## LOC100284697 (Eukaryotic initiation factor 4A), Zea mays

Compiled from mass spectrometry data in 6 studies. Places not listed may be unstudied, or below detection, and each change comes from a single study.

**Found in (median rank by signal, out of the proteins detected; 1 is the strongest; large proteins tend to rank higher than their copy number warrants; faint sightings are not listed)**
- embryo [#240 of 1700 (1 study)]
- leaf [#450 of 1500 (3 studies, 320 to 1100)]
- root [#660 of 2200 (3 studies, 410 to 770)]
- callus [#580 of 1400 (1 study)]

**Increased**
- leaves of popcorn inbred line P2 (high nitrogen use efficiency) at V6 stage; low nitrogen (10% N) vs high nitrogen (100% N): 2.2-fold (n=3)
- leaves of popcorn maize seedlings of the osmotic-sensitive inbred line 1877-3; PEG osmotic stress vs control in sensitive line: 2.8-fold (n=3)

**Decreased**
- callus induced in culture from immature zygotic embryos of maize Tuxpeño VS-535 vs immature zygotic embryos of maize Tuxpeño VS-535; callus induced from immature embryo (one month) vs immature embryo: 2.2-fold (n=3)
- callus induced in culture from mature zygotic embryos of maize Tuxpeño VS-535 vs mature zygotic embryos of maize Tuxpeño VS-535; callus induced from mature embryo (one month) vs mature embryo: 2.6-fold (n=3)